## si:ch211-198n5.11 (methylcrotonoyl-CoA carboxylase), Danio rerio

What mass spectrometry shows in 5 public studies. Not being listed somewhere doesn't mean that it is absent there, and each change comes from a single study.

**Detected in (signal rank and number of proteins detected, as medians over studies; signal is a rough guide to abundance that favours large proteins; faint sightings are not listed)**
ventricle: no. 1000 of 5000 (1 study)
atrium: no. 1400 of 5300 (1 study)
liver: no. 1700 of 5200 (1 study)
sperm: no. 2200 of 4700 (1 study)
larval trunk: no. 3500 of 5700 (1 study)

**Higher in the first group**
day 28 (late stationary phase) vs day 4 (early exponential phase) [zebrafish PAC2 embryonic cell line cultured cells]: 1.7-fold (n=3)
day 18 (early stationary phase) vs day 7 (mid-exponential phase) [zebrafish PAC2 embryonic cell line cultured cells]: 1.6-fold (n=3)